# Annexin (Ann6) in Zea mays

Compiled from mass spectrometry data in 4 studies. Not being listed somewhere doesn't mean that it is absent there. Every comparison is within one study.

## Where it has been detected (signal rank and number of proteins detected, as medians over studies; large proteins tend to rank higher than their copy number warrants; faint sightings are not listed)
root: rank 160 of 3100 (2 studies, 97 to 230)
callus: rank 260 of 1400 (1 study)
leaf: rank 390 of 1500 (1 study)

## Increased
callus induced in culture from immature zygotic embryos of maize Tuxpeño VS-535 vs immature zygotic embryos of maize Tuxpeño VS-535 | callus induced from immature embryo (one month) vs immature embryo | 14x (n=3)
callus induced in culture from mature zygotic embryos of maize Tuxpeño VS-535 vs mature zygotic embryos of maize Tuxpeño VS-535 | callus induced from mature embryo (one month) vs mature embryo | 13x (n=3)
leaves of popcorn maize seedlings of the osmotic-tolerant inbred line 1824-2 | PEG osmotic stress vs control in tolerant line | 2.3x (n=3)
leaves of popcorn maize seedlings of the osmotic-sensitive inbred line 1877-3 | PEG osmotic stress vs control in sensitive line | 8.1x (n=3)

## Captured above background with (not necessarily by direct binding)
streptavidin pull-downs from shoot apices of maize plants treated with biotin vs streptavidin pull-downs from shoot apices of maize non-transgenic plants treated with biotin | FEA3-TurboID pull-down vs non-transgenic pull-down | 2.5x (n=3)
streptavidin pull-downs from shoot apices of maize plants treated with biotin vs streptavidin pull-downs from shoot apices of maize non-transgenic plants treated with biotin | BAM1D-TurboID pull-down vs non-transgenic pull-down | 2.2x (n=3)